TG 18:1_18:1_22:5

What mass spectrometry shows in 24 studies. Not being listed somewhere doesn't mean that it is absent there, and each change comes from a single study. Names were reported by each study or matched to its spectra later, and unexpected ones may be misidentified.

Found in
blood plasma (Homo sapiens); 4 studies
MIA PaCa-2 cells (Homo sapiens); 2 studies
Angus cells (Canis lupus familiaris); 1 study
CML10C2 cells (Canis lupus familiaris); 1 study
CML6M cells (Canis lupus familiaris); 1 study
CMT12 cells (Canis lupus familiaris); 1 study
CMT27 cells (Canis lupus familiaris); 1 study
Den-HSA cells (Canis lupus familiaris); 1 study
Moresco cells (Canis lupus familiaris); 1 study
Nike cells (Canis lupus familiaris); 1 study
Yamane cells (Canis lupus familiaris); 1 study
skeletal muscle (Danio rerio); 1 study
whole body (Haemonchus contortus); 1 study
dried blood spots (Homo sapiens); 1 study
blood serum (Homo sapiens); 1 study
liver (Homo sapiens); 1 study
bone (Homo sapiens); 1 study
A375 cells (Homo sapiens); 1 study
HCT116 spheroids (Homo sapiens); 1 study
HT-29 spheroids (Homo sapiens); 1 study
U2OS cells (Homo sapiens); 1 study
PANC-1 cells (Homo sapiens); 1 study
Hep3B cells (Homo sapiens); 1 study
eye (Mus musculus); 1 study
small intestine (Mus musculus); 1 study
white adipose tissue (Mus musculus); 1 study
blood plasma (Mus musculus); 1 study
ear skin (Mus musculus); 1 study
liver (Mus musculus); 1 study
lung airways (Mus musculus); 1 study
heart (Mus musculus); 1 study
bone marrow-derived macrophages (Mus musculus); 1 study

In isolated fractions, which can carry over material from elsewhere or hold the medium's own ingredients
heart, mitochondria (Mus musculus); 1 study
blood plasma, lipoprotein fractions (Mus musculus); 1 study

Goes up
LPS plus IFNγ vs untreated, in bone marrow-derived macrophages from mice: 3.5x (n=4)
cerulenin (IC50, 48 h) vs control, in human HCT 116 colorectal cancer spheroids: 1.7x (n=5)
hepatocyte-specific Fitm2 knockout vs floxed control, in liver of chow-fed mice: 1.6x (n=5)
dimerizer (8 h) vs untreated, in human U2OS osteosarcoma cells expressing Dmr-PERK: 1.9x (n=3)
dimerizer (24 h) vs untreated, in human U2OS osteosarcoma cells expressing Dmr-PERK: 3.1x (n=3)

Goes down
pansteatitis-affected vs healthy, in males, in plasma of wild male Mozambique tilapia: 2x (n=13)
Spade vs wild type at 8 weeks, in ear skin of mice at 8 weeks of age: 1.6x (n=4)
Spade vs wild type at 10 weeks, in ear skin of mice at 10 weeks of age: 2.8x (n=3)